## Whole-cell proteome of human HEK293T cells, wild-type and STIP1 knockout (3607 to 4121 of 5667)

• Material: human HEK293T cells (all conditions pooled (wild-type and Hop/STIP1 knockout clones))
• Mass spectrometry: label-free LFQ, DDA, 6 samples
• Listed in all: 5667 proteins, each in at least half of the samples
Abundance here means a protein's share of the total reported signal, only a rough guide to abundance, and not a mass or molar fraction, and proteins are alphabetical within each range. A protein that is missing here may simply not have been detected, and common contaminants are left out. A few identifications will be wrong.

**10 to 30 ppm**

| gene name | protein name |
| --- | --- |
| A0A1P0AZG4 |  |
| AAK1 | AP2-associated protein kinase 1 |
| ABHD12 | Lysophosphatidylserine lipase ABHD12 |
| ACP2 | Lysosomal acid phosphatase |
| ACYP1 | Acylphosphatase-1 |
| AGA | N(4)-(beta-N-acetylglucosaminyl)-L-asparaginase |
| ALG13 | UDP-N-acetylglucosamine transferase subunit ALG13 |
| ALKBH1 | Nucleic acid dioxygenase ALKBH1 |
| ALKBH4 | Alpha-ketoglutarate-dependent dioxygenase alkB homolog 4 |
| ANAPC5 | Anaphase-promoting complex subunit 5 |
| ANGEL2 | Protein angel homolog 2 |
| ANKZF1 | tRNA endonuclease ANKZF1 |
| ANLN | Anillin |
| ANXA4 | Annexin A4 |
| AP1S2 | AP-1 complex subunit sigma-2 |
| ARAP1 | Arf-GAP with Rho-GAP domain, ANK repeat and PH domain-containing protein 1 |
| ARHGEF12 | Rho guanine nucleotide exchange factor 12 |
| ARHGEF7 | Rho guanine nucleotide exchange factor 7 |
| ARK2N | Protein ARK2N |
| ARL2BP | ADP-ribosylation factor-like protein 2-binding protein |
| ARPC1B | Actin-related protein 2/3 complex subunit 1B |
| ASF1A | Histone chaperone ASF1A |
| ATAD2B | ATPase family AAA domain-containing protein 2B |
| BLOC1S1 | Biogenesis of lysosome-related organelles complex 1 subunit 1 |
| BLOC1S2 | Biogenesis of lysosome-related organelles complex 1 subunit 2 |
| BORCS7 | BLOC-1-related complex subunit 7 |
| BRCA1 | Breast cancer type 1 susceptibility protein |
| C1orf52 | UPF0690 protein C1orf52 |
| C9orf78 | Splicing factor C9orf78 |
| CACNA2D1 | Voltage-dependent calcium channel subunit alpha-2/delta-1 |
| CAMK1 | Calcium/calmodulin-dependent protein kinase type 1 |
| CAMSAP3 | Calmodulin-regulated spectrin-associated protein 3 |
| CAP2 | Adenylyl cyclase-associated protein 2 |
| CASP3 | Caspase-3 |
| CBFB | Core-binding factor subunit beta |
| CCDC8 | Coiled-coil domain-containing protein 8 |
| CCDC85C | Coiled-coil domain-containing protein 85C |
| CCNA2 | Cyclin-A2 |
| CCS | Copper chaperone for superoxide dismutase |
| CD55 | Complement decay-accelerating factor |
| CDC26 | Anaphase-promoting complex subunit CDC26 |
| CDK9 | Cyclin-dependent kinase 9 |
| CDYL | Chromodomain Y-like protein |
| CENPH | Centromere protein H |
| CEP43 | Centrosomal protein 43 |
| CEP97 | Centrosomal protein of 97 kDa |
| CERT1 | Ceramide transfer protein |
| CFAP20 | Cilia- and flagella-associated protein 20 |
| CFAP36 | Cilia- and flagella-associated protein 36 |
| CHDH | Choline dehydrogenase, mitochondrial |
| CHEK2 | Serine/threonine-protein kinase Chk2 |
| CHMP7 | Charged multivesicular body protein 7 |
| CKS1B | Cyclin-dependent kinases regulatory subunit 1 |
| CLGN | Calmegin |
| CLN5 | Bis(monoacylglycero)phosphate synthase CLN5 |
| CMC4 | Cx9C motif-containing protein 4 |
| CNNM3 | Metal transporter CNNM3 |
| CNOT10 | CCR4-NOT transcription complex subunit 10 |
| COG2 | Conserved oligomeric Golgi complex subunit 2 |
| COG5 | Conserved oligomeric Golgi complex subunit 5 |
| COG7 | Conserved oligomeric Golgi complex subunit 7 |
| COMMD2 | COMM domain-containing protein 2 |
| COMMD8 | COMM domain-containing protein 8 |
| COQ3 | Ubiquinone biosynthesis O-methyltransferase, mitochondrial |
| CPS1 | Carbamoyl-phosphate synthase [ammonia], mitochondrial |
| CRABP2 | Cellular retinoic acid-binding protein 2 |
| CREBBP | CREB-binding protein |
| CTTNBP2NL | CTTNBP2 N-terminal-like protein |
| DCAKD | Dephospho-CoA kinase domain-containing protein |
| DEGS1 | Sphingolipid delta(4)-desaturase DES1 |
| DERA | Deoxyribose-phosphate aldolase |
| DGLUCY | D-glutamate cyclase, mitochondrial |
| DHX33 | ATP-dependent RNA helicase DHX33 |
| DHX40 | Probable ATP-dependent RNA helicase DHX40 |
| DIAPH3 | Protein diaphanous homolog 3 |
| DNAJB12 | DnaJ homolog subfamily B member 12 |
| DNAJC17 | DnaJ homolog subfamily C member 17 |
| DNMT3A | DNA (cytosine-5)-methyltransferase 3A |
| DOCK11 | Dedicator of cytokinesis protein 11 |
| DPH2 | 2-(3-amino-3-carboxypropyl)histidine synthase subunit 2 |
| DSN1 | Kinetochore-associated protein DSN1 homolog |
| DUSP11 | RNA/RNP complex-1-interacting phosphatase |
| EFNB1 | Ephrin-B1 |
| ELAVL2/ELAVL4 | ELAV-like protein 2 |
| ENDOD1 | Endonuclease domain-containing 1 protein |
| EPB41L5 | Band 4.1-like protein 5 |
| EPPK1 | Epiplakin |
| ERBIN | Erbin |
| ERCC4 | DNA repair endonuclease XPF |
| ERI3 | ERI1 exoribonuclease 3 |
| ERLEC1 | Endoplasmic reticulum lectin 1 |
| ERVK3-1 | Endogenous retrovirus group K3 member 1 |
| ESS2 | Splicing factor ESS-2 homolog |
| EYA3 | Protein phosphatase EYA3 |
| F8A1 | 40-kDa huntingtin-associated protein |
| FAM107B | Protein FAM107B |
| FAM169A | Soluble lamin-associated protein of 75 kDa |
| FASTKD5 | FAST kinase domain-containing protein 5, mitochondrial |
| FOCAD | Focadhesin |
| GALM | Galactose mutarotase |
| GALNT7 | N-acetylgalactosaminyltransferase 7 |
| GATA4 | Transcription factor GATA-4 |
| GCA | Grancalcin |
| GCLC | Glutamate--cysteine ligase catalytic subunit |
| GFUS | GDP-L-fucose synthase |
| GID8 | Glucose-induced degradation protein 8 homolog |
| GLIPR2 | Golgi-associated plant pathogenesis-related protein 1 |
| GMDS | GDP-mannose 4,6 dehydratase |
| GOLPH3L | Golgi phosphoprotein 3-like |
| GPAT4 | Glycerol-3-phosphate acyltransferase 4 |
| GPRIN1 | G protein-regulated inducer of neurite outgrowth 1 |
| GTF2E1 | General transcription factor IIE subunit 1 |
| GTF2E2 | Transcription initiation factor IIE subunit beta |
| GTF2H1 | General transcription factor IIH subunit 1 |
| GTPBP6 | Putative GTP-binding protein 6 |
| GUF1 | Translation factor GUF1, mitochondrial |
| HEATR6 | HEAT repeat-containing protein 6 |
| HERC2 | E3 ubiquitin-protein ligase HERC2 |
| HIP1R | Huntingtin-interacting protein 1-related protein |
| HLA-B | HLA class I histocompatibility antigen, B alpha chain |
| HOMER1 | Homer protein homolog 1 |
| HOXB9 | Homeobox protein Hox-B9 |
| HS1BP3 | HCLS1-binding protein 3 |
| HS2ST1 | Heparan sulfate 2-O-sulfotransferase 1 |
| HSD17B11 | Estradiol 17-beta-dehydrogenase 11 |
| HSD17B8 | (3R)-3-hydroxyacyl-CoA dehydrogenase |
| HSDL1 | Inactive hydroxysteroid dehydrogenase-like protein 1 |
| IFT74 | Intraflagellar transport protein 74 homolog |
| IFT81 | Intraflagellar transport protein 81 homolog |
| INPPL1 | Phosphatidylinositol 3,4,5-trisphosphate 5-phosphatase 2 |
| INTS4 | Integrator complex subunit 4 |
| INTS5 | Integrator complex subunit 5 |
| INTS9 | Integrator complex subunit 9 |
| IRAK1 | Interleukin-1 receptor-associated kinase 1 |
| ISCA2 | Iron-sulfur cluster assembly 2 homolog, mitochondrial |
| ITPK1 | Inositol-tetrakisphosphate 1-kinase |
| ITSN2 | Intersectin-2 |
| KAT6A | Histone acetyltransferase KAT6A |
| KCMF1 | E3 ubiquitin-protein ligase KCMF1 |
| KDM1B | Lysine-specific histone demethylase 2 |
| KDM5C | Lysine-specific demethylase 5C |
| KDSR | 3-ketodihydrosphingosine reductase |
| KIF20A | Kinesin-like protein KIF20A |
| KIFC1 | Kinesin-like protein KIFC1 |
| KLF16 | Krueppel-like factor 16 |
| KNSTRN | Small kinetochore-associated protein |
| KRT18 | Keratin, type I cytoskeletal 18 |
| LAGE3 | EKC/KEOPS complex subunit LAGE3 |
| LENG8 | Leukocyte receptor cluster member 8 |
| LGALSL | Galectin-related protein |
| LIPA | Lysosomal acid lipase/cholesteryl ester hydrolase |
| LMO7 | LIM domain only protein 7 |
| LRRC57 | Leucine-rich repeat-containing protein 57 |
| LRRFIP2 | Leucine-rich repeat flightless-interacting protein 2 |
| MAD2L1 | Mitotic spindle assembly checkpoint protein MAD2A |
| MAGED1 | Melanoma-associated antigen D1 |
| MAN2B1 | Lysosomal alpha-mannosidase |
| MAP1LC3B/MAP1LC3B2 | Microtubule-associated protein 1 light chain 3 beta |
| MAP2K3 | Dual specificity mitogen-activated protein kinase kinase 3 |
| MAP2K6 | Dual specificity mitogen-activated protein kinase kinase 6 |
| MCCC1 | Methylcrotonoyl-CoA carboxylase subunit alpha, mitochondrial |
| MCRIP1 | Mapk-regulated corepressor-interacting protein 1 |
| MEAK7 | MTOR-associated protein MEAK7 |
| MED24 | Mediator of RNA polymerase II transcription subunit 24 |
| MED8 | Mediator of RNA polymerase II transcription subunit 8 |
| MFN1 | Mitofusin-1 |
| MGAT2 | Alpha-1,6-mannosyl-glycoprotein 2-beta-N-acetylglucosaminyltransferase |
| MICU1 | Calcium uptake protein 1, mitochondrial |
| MIDEAS | Mitotic deacetylase-associated SANT domain protein |
| MIEN1 | Migration and invasion enhancer 1 |
| MON2 | Protein MON2 homolog |
| MPC2 | Mitochondrial pyruvate carrier 2 |
| MPDZ | Multiple PDZ domain protein |
| MRC2 | C-type mannose receptor 2 |
| MRPL51 | Large ribosomal subunit protein mL51 |
| MRPS10 | Small ribosomal subunit protein uS10m |
| MRPS21 | Small ribosomal subunit protein bS21m |
| MVK | Mevalonate kinase |
| NAF1 | H/ACA ribonucleoprotein complex non-core subunit NAF1 |
| NBAS | NBAS subunit of NRZ tethering complex |
| NCAPG2 | Condensin-2 complex subunit G2 |
| NCEH1 | Neutral cholesterol ester hydrolase 1 |
| NCKIPSD | NCK-interacting protein with SH3 domain |
| NCOA6 | Nuclear receptor coactivator 6 |
| NDUFAF7 | Protein arginine methyltransferase NDUFAF7, mitochondrial |
| NDUFB11 | NADH dehydrogenase [ubiquinone] 1 beta subcomplex subunit 11, mitochondrial |
| NDUFV3 | NADH dehydrogenase [ubiquinone] flavoprotein 3, mitochondrial |
| NF1 | Neurofibromin |
| NFYA | Nuclear transcription factor Y subunit alpha |
| NME3 | Nucleoside diphosphate kinase 3 |
| NOVA2 | RNA-binding protein Nova-2 |
| NR2F2 | COUP transcription factor 2 |
| NSMCE2 | E3 SUMO-protein ligase NSE2 |
| NSRP1 | Nuclear speckle splicing regulatory protein 1 |
| NT5C | 5'(3')-deoxyribonucleotidase, cytosolic type |
| NUBPL | Iron-sulfur cluster transfer protein NUBPL |
| NUSAP1 | Nucleolar and spindle-associated protein 1 |
| OTUD7B | OTU domain-containing protein 7B |
| PANK4 | 4'-phosphopantetheine phosphatase |
| PARS2 | Probable proline--tRNA ligase, mitochondrial |
| PARVA | Alpha-parvin |
| PBX1 | Pre-B-cell leukemia transcription factor 1 |
| PBX2 | Pre-B-cell leukemia transcription factor 2 |
| PCCA | Propionyl-CoA carboxylase alpha chain, mitochondrial |
| PCCB | Propionyl-CoA carboxylase beta chain, mitochondrial |
| PCNT | Pericentrin |
| PDK3 | [Pyruvate dehydrogenase (acetyl-transferring)] kinase isozyme 3, mitochondrial |
| PI4K2A | Phosphatidylinositol 4-kinase type 2-alpha |
| PI4KB | Phosphatidylinositol 4-kinase beta |
| PIK3R2 | Phosphatidylinositol 3-kinase regulatory subunit beta |
| PIP5K1A | Phosphatidylinositol 4-phosphate 5-kinase type-1 alpha |
| PKN1 | Serine/threonine-protein kinase N1 |
| PKP4 | Plakophilin-4 |
| PLCB1 | 1-phosphatidylinositol 4,5-bisphosphate phosphodiesterase beta-1 |
| PLXNA1 | Plexin-A1 |
| POGLUT1 | Protein O-glucosyltransferase 1 |
| POLG | DNA polymerase subunit gamma-1 |
| POLR2K | DNA-directed RNA polymerases I, II, and III subunit RPABC4 |
| POLR3B | DNA-directed RNA polymerase III subunit RPC2 |
| PPFIBP1 | Liprin-beta-1 |
| PPIL2 | RING-type E3 ubiquitin-protein ligase PPIL2 |
| PRCP | Lysosomal Pro-X carboxypeptidase |
| PRKAA2 | 5'-AMP-activated protein kinase catalytic subunit alpha-2 |
| PRKCA | Protein kinase C alpha type |
| PRKCD | Protein kinase C delta type |
| PROSER2 | Proline and serine-rich protein 2 |
| PRR3 | Proline-rich protein 3 |
| PSMG2 | Proteasome assembly chaperone 2 |
| PTPRS | Receptor-type tyrosine-protein phosphatase S |
| QSOX2 | Sulfhydryl oxidase 2 |
| RAB31 | Ras-related protein Rab-31 |
| RABGGTB | Geranylgeranyl transferase type-2 subunit beta |
| RAF1 | RAF proto-oncogene serine/threonine-protein kinase |
| RAVER2 | Ribonucleoprotein PTB-binding 2 |
| RCOR1 | REST corepressor 1 |
| RDH14 | Retinol dehydrogenase 14 |
| RFX1 | MHC class II regulatory factor RFX1 |
| RHOT1 | Mitochondrial Rho GTPase 1 |
| RIMOC1 | RAB7A-interacting MON1-CCZ1 complex subunit 1 |
| RLIG1 | RNA ligase 1 |
| RMDN1 | Regulator of microtubule dynamics protein 1 |
| RPP25L | Ribonuclease P protein subunit p25-like protein |
| RRAS2 | Ras-related protein R-Ras2 |
| RSBN1L | Lysine-specific demethylase RSBN1L |
| RSRC1 | Serine/Arginine-related protein 53 |
| RYBP | RING1 and YY1-binding protein |
| SAMD1 | Sterile alpha motif domain-containing protein 1 |
| SAMD4B | Protein Smaug homolog 2 |
| SAP30BP | SAP30-binding protein |
| SCD5 | Stearoyl-CoA desaturase 5 |
| SDF2 | Stromal cell-derived factor 2 |
| SEPTIN3 | Neuronal-specific septin-3 |
| SIRT1 | NAD-dependent protein deacetylase sirtuin-1 |
| SKA3 | Spindle and kinetochore-associated protein 3 |
| SLC2A3/SLC2A14 | Solute carrier family 2, facilitated glucose transporter member 3 |
| SLC39A6 | Zinc transporter ZIP6 |
| SLC4A7 | Sodium bicarbonate cotransporter 3 |
| SLU7 | Pre-mRNA-splicing factor SLU7 |
| SMARCA2 | SWI/SNF-related matrix-associated actin-dependent regulator of chromatin subfamily A member 2 |
| SMYD5 | Protein-lysine N-trimethyltransferase SMYD5 |
| SNF8 | Vacuolar-sorting protein SNF8 |
| SNIP1 | Smad nuclear-interacting protein 1 |
| SNRNP27 | U4/U6.U5 small nuclear ribonucleoprotein 27 kDa protein |
| SPAG1 | Sperm-associated antigen 1 |
| SPAG5 | Sperm-associated antigen 5 |
| SPAST | Spastin |
| SPECC1 | Cytospin-B |
| SPTLC2 | Serine palmitoyltransferase 2 |
| SRPK2 | SRSF protein kinase 2 |
| SRSF8 | Serine/arginine-rich splicing factor 8 |
| STRIP1 | Striatin-interacting protein 1 |
| STX2 | Syntaxin-2 |
| STXBP4 | Syntaxin-binding protein 4 |
| SULT1A1/SULT1A2 | Sulfotransferase 1A1 |
| SUOX | Sulfite oxidase, mitochondrial |
| SYF2 | Pre-mRNA-splicing factor SYF2 |
| SYNE1 | Nesprin-1 |
| TAF10 | Transcription initiation factor TFIID subunit 10 |
| TAF2 | Transcription initiation factor TFIID subunit 2 |
| TAF6 | Transcription initiation factor TFIID subunit 6 |
| TAOK1 | Serine/threonine-protein kinase TAO1 |
| TENT4B | Terminal nucleotidyltransferase 4B |
| TEX264 | Testis-expressed protein 264 |
| TFB2M | Dimethyladenosine transferase 2, mitochondrial |
| TIMM10B | Mitochondrial import inner membrane translocase subunit Tim10 B |
| TIMM22 | Mitochondrial import inner membrane translocase subunit Tim22 |
| TIMM29 | Mitochondrial import inner membrane translocase subunit Tim29 |
| TLE5 | TLE family member 5 |
| TMEM161A | Transmembrane protein 161A |
| TMEM201 | Transmembrane protein 201 |
| TMEM30A | Cell cycle control protein 50A |
| TMEM38B | Trimeric intracellular cation channel type B |
| TMEM65 | Transmembrane protein 65 |
| TMEM9 | Proton-transporting V-type ATPase complex assembly regulator TMEM9 |
| TMT1A | Thiol S-methyltransferase TMT1A |
| TMX4 | Thioredoxin-related transmembrane protein 4 |
| TNIK | TRAF2 and NCK-interacting protein kinase |
| TNRC6B | Trinucleotide repeat-containing gene 6B protein |
| TOMM20 | Mitochondrial import receptor subunit TOM20 homolog |
| TP53RK | EKC/KEOPS complex subunit TP53RK |
| TPBG | Trophoblast glycoprotein |
| TPD52L1 | Tumor protein D53 |
| TPRKB | EKC/KEOPS complex subunit TPRKB |
| TRAM1 | Translocating chain-associated membrane protein 1 |
| TRAPPC12 | Trafficking protein particle complex subunit 12 |
| TRMT5 | tRNA (guanine(37)-N(1))-methyltransferase |
| TRMT61A | tRNA (adenine(58)-N(1))-methyltransferase catalytic subunit TRMT61A |
| TSPAN6 | Tetraspanin-6 |
| TSPYL1 | Testis-specific Y-encoded-like protein 1 |
| UBE2E1 | Ubiquitin-conjugating enzyme E2 E1 |
| UBE3A | Ubiquitin-protein ligase E3A |
| UBP1 | Upstream-binding protein 1 |
| UBXN6 | UBX domain-containing protein 6 |
| UFSP2 | Ufm1-specific protease 2 |
| UQCC1 | Ubiquinol-cytochrome c reductase complex assembly factor 1 |
| USP13 | Ubiquitin carboxyl-terminal hydrolase 13 |
| USP16 | Ubiquitin carboxyl-terminal hydrolase 16 |
| USP47 | Ubiquitin carboxyl-terminal hydrolase 47 |
| UTP23 | rRNA-processing protein UTP23 homolog |
| VAMP2 | Vesicle-associated membrane protein 2 |
| VARS2 | Valine--tRNA ligase, mitochondrial |
| VEZF1 | Vascular endothelial zinc finger 1 |
| VPS16 | Vacuolar protein sorting-associated protein 16 homolog |
| VPS33B | Vacuolar protein sorting-associated protein 33B |
| VPS52 | Vacuolar protein sorting-associated protein 52 homolog |
| VRK2 | Serine/threonine-protein kinase VRK2 |
| WASHC4 | WASH complex subunit 4 |
| WDFY1 | WD repeat and FYVE domain-containing protein 1 |
| XPO4 | Exportin-4 |
| XYLB | Xylulose kinase |
| YIF1B | Protein YIF1B |
| ZBTB33 | Transcriptional regulator Kaiso |
| ZEB1 | Zinc finger E-box-binding homeobox 1 |
| ZFC3H1 | Zinc finger C3H1 domain-containing protein |
| ZFHX4 | Zinc finger homeobox protein 4 |
| ZFP30 | Zinc finger protein 30 homolog |
| ZNF143 | Zinc finger protein 143 |
| ZNF146 | Zinc finger protein OZF |
| ZNF503 | Zinc finger protein 503 |
| ZNF668 | Zinc finger protein 668 |
| ZNF830 | Zinc finger protein 830 |
| ZNHIT6 | Box C/D snoRNA protein 1 |
| ZZEF1 | Zinc finger ZZ-type and EF-hand domain-containing protein 1 |

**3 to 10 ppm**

| gene name | protein |
| --- | --- |
| ACAD11 | Acyl-CoA dehydrogenase family member 11 |
| ACP6 | Lysophosphatidic acid phosphatase type 6 |
| ACTR6 | Actin-related protein 6 |
| ACTR8 | Actin-related protein 8 |
| AFTPH | Aftiphilin |
| ALAD | Delta-aminolevulinic acid dehydratase |
| ALG9 | Alpha-1,2-mannosyltransferase ALG9 |
| APP | Amyloid-beta precursor protein |
| ASDURF | ASNSD1 upstream open reading frame protein |
| ATAD5 | ATPase family AAA domain-containing protein 5 |
| AVEN | Cell death regulator Aven |
| BAZ2B | Bromodomain adjacent to zinc finger domain protein 2B |
| BCORL1 | BCL-6 corepressor-like protein 1 |
| BDH2 | Dehydrogenase/reductase SDR family member 6 |
| BSDC1 | BSD domain-containing protein 1 |
| CA8 | Carbonic anhydrase-related protein |
| CASP2 | Caspase-2 |
| CBR4 | 3-oxoacyl-[acyl-carrier-protein] reductase |
| CCDC9 | Coiled-coil domain-containing protein 9 |
| CCDC93 | Coiled-coil domain-containing protein 93 |
| CDC34 | Ubiquitin-conjugating enzyme E2 R1 |
| CDCA2 | Cell division cycle-associated protein 2 |
| CEP85 | Centrosomal protein of 85 kDa |
| COMMD4 | COMM domain-containing protein 4 |
| COQ8B | Atypical kinase COQ8B, mitochondrial |
| CRYZL1 | Quinone oxidoreductase-like protein 1 |
| CTDP1 | RNA polymerase II subunit A C-terminal domain phosphatase |
| CTU2 | Cytoplasmic tRNA 2-thiolation protein 2 |
| DCK | Deoxycytidine kinase |
| DDHD2 | Triacylglycerol hydrolase DDHD2 |
| DENND4C | DENN domain-containing protein 4C |
| DGCR8 | Microprocessor complex subunit DGCR8 |
| DNAAF10 | Dynein axonemal assembly factor 10 |
| EFR3A | Protein EFR3 homolog A |
| ELL | RNA polymerase II elongation factor ELL |
| ELMOD2 | ELMO domain-containing protein 2 |
| EPN2 | Epsin-2 |
| FARP1 | FERM, ARHGEF and pleckstrin domain-containing protein 1 |
| FASTKD1 | FAST kinase domain-containing protein 1, mitochondrial |
| FBXO22 | F-box only protein 22 |
| FCF1 | rRNA-processing protein FCF1 homolog |
| FCHO2 | F-BAR domain only protein 2 |
| FHL3 | Four and a half LIM domains protein 3 |
| FIS1 | Mitochondrial fission 1 protein |
| FN3KRP | Ketosamine-3-kinase |
| FOXRED1 | FAD-dependent oxidoreductase domain-containing protein 1 |
| FXYD6 | FXYD domain-containing ion transport regulator 6 |
| GCAT | 2-amino-3-ketobutyrate coenzyme A ligase, mitochondrial |
| GK3/GK | Glycerol kinase 3 |
| GLTP | Glycolipid transfer protein |
| GNAI1 | Guanine nucleotide-binding protein G(i) subunit alpha-1 |
| GOSR2 | Golgi SNAP receptor complex member 2 |
| GSE1 | Genetic suppressor element 1 |
| GTF2H2C | General transcription factor IIH subunit 2-like protein |
| GTSE1 | G2 and S phase-expressed protein 1 |
| GYG1 | Glycogenin-1 |
| HERC5 | E3 ISG15--protein ligase HERC5 |
| HSD17B7 | 3-keto-steroid reductase/17-beta-hydroxysteroid dehydrogenase 7 |
| IER3IP1 | Immediate early response 3-interacting protein 1 |
| IGF1R | Insulin-like growth factor 1 receptor |
| IGSF3 | Immunoglobulin superfamily member 3 |
| IREB2 | Iron-responsive element-binding protein 2 |
| ITCH | E3 ubiquitin-protein ligase Itchy homolog |
| KCTD15 | BTB/POZ domain-containing protein KCTD15 |
| KIAA2013 | Uncharacterized protein KIAA2013 |
| L1RE1 | LINE-1 retrotransposable element ORF1 protein |
| L3MBTL3 | Lethal(3)malignant brain tumor-like protein 3 |
| LPP | Lipoma-preferred partner |
| MAEA | E3 ubiquitin-protein transferase MAEA |
| MAP1A | Microtubule-associated protein 1A |
| MAP3K7 | Mitogen-activated protein kinase kinase kinase 7 |
| MAP4K5 | Mitogen-activated protein kinase kinase kinase kinase 5 |
| METTL16 | RNA N(6)-adenosine-methyltransferase METTL16 |
| MIER1 | Mesoderm induction early response protein 1 |
| MORC3 | MORC family CW-type zinc finger protein 3 |
| MORF4L1 | Mortality factor 4-like protein 1 |
| MSRB2 | Methionine-R-sulfoxide reductase B2, mitochondrial |
| MTERF3 | Transcription termination factor 3, mitochondrial |
| MYO1E | Unconventional myosin-Ie |
| NAA40 | N-alpha-acetyltransferase 40 |
| NAGK | N-acetyl-D-glucosamine kinase |
| NCK1 | SH2/SH3 adapter protein NCK1 |
| NCS1 | Neuronal calcium sensor 1 |
| NDUFB5 | NADH dehydrogenase [ubiquinone] 1 beta subcomplex subunit 5, mitochondrial |
| NIPSNAP3A | Protein NipSnap homolog 3A |
| NME4 | Nucleoside diphosphate kinase, mitochondrial |
| NOMO2/NOMO3 | BOS complex subunit NOMO2 |
| NRGN | Neurogranin |
| NSMCE4A | Non-structural maintenance of chromosomes element 4 homolog A |
| NSUN4 | 5-cytosine rRNA methyltransferase NSUN4 |
| NUDCD1 | NudC domain-containing protein 1 |
| NUDT2 | Bis(5'-nucleosyl)-tetraphosphatase [asymmetrical] |
| OCLN | Occludin |
| ODR4 | Protein odr-4 homolog |
| PAG1 | Phosphoprotein associated with glycosphingolipid-enriched microdomains 1 |
| PAXX | Protein PAXX |
| PCGF6 | Polycomb group RING finger protein 6 |
| PDZD11 | PDZ domain-containing protein 11 |
| PEX11B | Peroxisomal membrane protein 11B |
| PHF2 | Lysine-specific demethylase PHF2 |
| PIAS1 | E3 SUMO-protein ligase PIAS1 |
| PIGT | GPI-anchor transamidase component PIGT |
| PIP4K2C | Phosphatidylinositol 5-phosphate 4-kinase type-2 gamma |
| PIP4P1 | Type 1 phosphatidylinositol 4,5-bisphosphate 4-phosphatase |
| PNPLA2 | Patatin-like phospholipase domain-containing protein 2 |
| PODXL | Podocalyxin |
| POP7 | Ribonuclease P protein subunit p20 |
| PRR12 | Proline-rich protein 12 |
| PSMG4 | Proteasome assembly chaperone 4 |
| PTGR3 | Prostaglandin reductase 3 |
| PTTG1IP | Pituitary tumor-transforming gene 1 protein-interacting protein |
| PUM2 | Pumilio homolog 2 |
| QPCTL | Glutaminyl-peptide cyclotransferase-like protein |
| RAB8B | Ras-related protein Rab-8B |
| RAD23A | UV excision repair protein RAD23 homolog A |
| RBM45 | RNA-binding protein 45 |
| RBX1 | E3 ubiquitin-protein ligase RBX1 |
| REEP4 | Receptor expression-enhancing protein 4 |
| REEP6 | Receptor expression-enhancing protein 6 |
| RETSAT | All-trans-retinol 13,14-reductase |
| RGS10 | Regulator of G-protein signaling 10 |
| RHOC | Rho-related GTP-binding protein RhoC |
| RNF113A | E3 ubiquitin-protein ligase RNF113A |
| RNF213 | E3 ubiquitin-protein ligase RNF213 |
| RNF7 | RING-box protein 2 |
| RPTOR | Regulatory-associated protein of mTOR |
| RTN4IP1 | NAD(P)H oxidoreductase RTN4IP1, mitochondrial |
| SARM1 | NAD(+) hydrolase SARM1 |
| SELENOK | Selenoprotein K |
| SEPTIN5 | Septin-5 |
| SERINC1 | Serine incorporator 1 |
| SETDB1 | Histone-lysine N-methyltransferase SETDB1 |
| SGPL1 | Sphingosine-1-phosphate lyase 1 |
| SLC2A1 | Solute carrier family 2, facilitated glucose transporter member 1 |
| SLC30A9 | Proton-coupled zinc antiporter SLC30A9, mitochondrial |
| SLC35F2 | Solute carrier family 35 member F2 |
| SLC39A14 | Metal cation symporter ZIP14 |
| SLC44A1 | Choline transporter-like protein 1 |
| SMAP1 | Stromal membrane-associated protein 1 |
| SPATS2 | Spermatogenesis-associated serine-rich protein 2 |
| SPC25 | Kinetochore protein Spc25 |
| SPINDOC | Spindlin interactor and repressor of chromatin-binding protein |
| STK10 | Serine/threonine-protein kinase 10 |
| STK39 | STE20/SPS1-related proline-alanine-rich protein kinase |
| STX17 | Syntaxin-17 |
| TAF4 | Transcription initiation factor TFIID subunit 4 |
| TAF9B | Transcription initiation factor TFIID subunit 9B |
| TARBP2 | RISC-loading complex subunit TARBP2 |
| TAX1BP3 | Tax1-binding protein 3 |
| TBK1 | Serine/threonine-protein kinase TBK1 |
| TDP2 | Tyrosyl-DNA phosphodiesterase 2 |
| THTPA | Thiamine-triphosphatase |
| TMED8 | Protein TMED8 |
| TOP3A | DNA topoisomerase 3-alpha |
| TPM2 | Tropomyosin beta chain |
| TSC22D4 | TSC22 domain family protein 4 |
| TTC27 | Tetratricopeptide repeat protein 27 |
| TTC38 | Tetratricopeptide repeat protein 38 |
| TXNL4A | Thioredoxin-like protein 4A |
| UBL7 | Ubiquitin-like protein 7 |
| UNC119B | Protein unc-119 homolog B |
| UNK | RING finger protein unkempt homolog |
| WASH3P/WASH2P/WASH6P/… | Putative WAS protein family homolog 3 |
| WIPI2 | WD repeat domain phosphoinositide-interacting protein 2 |
| YKT6 | Synaptobrevin homolog YKT6 |
| ZFPL1 | Zinc finger protein-like 1 |
| ZKSCAN8 | Zinc finger protein with KRAB and SCAN domains 8 |
| ZNF362 | Zinc finger protein 362 |
| ZNF48 | Zinc finger protein 48 |
| ZNF711 | Zinc finger protein 711 |
| ZNF740 | Zinc finger protein 740 |
| ZNHIT2 | Zinc finger HIT domain-containing protein 2 |